**PF3D7_1027300, Peroxiredoxin, Plasmodium falciparum [Q8IJD0]**

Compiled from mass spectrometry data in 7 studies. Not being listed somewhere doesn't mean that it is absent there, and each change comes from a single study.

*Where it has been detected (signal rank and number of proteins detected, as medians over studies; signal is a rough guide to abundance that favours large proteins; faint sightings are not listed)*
gametocytes  #84 of 4300 (1 study)
cultured cells (Plasmodium falciparum with Homo sapiens)  #98 of 2500 (1 study)
asexual blood stage (Plasmodium falciparum with Homo sapiens)  #250 of 5900 (1 study)
cultured cells  #200 of 3500 (3 studies, 160 to 370)
stage V gametocytes  #850 of 2300 (1 study)

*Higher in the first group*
Plasmodium falciparum IGP2 gametocytes in cultured human red blood cells; DPL deletion vs wild type, day 9: 1.6-fold (n=4)

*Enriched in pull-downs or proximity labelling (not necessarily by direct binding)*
probe pull-downs from saponin-freed Plasmodium falciparum 3D7 blood-stage parasites; probe 1590 pull-down vs DMSO control: quantified only in probe 1590 (n=3)
probe pull-downs from saponin-freed Plasmodium falciparum 3D7 blood-stage parasites; probe 1591 pull-down vs DMSO control: quantified only in probe 1591 (n=3)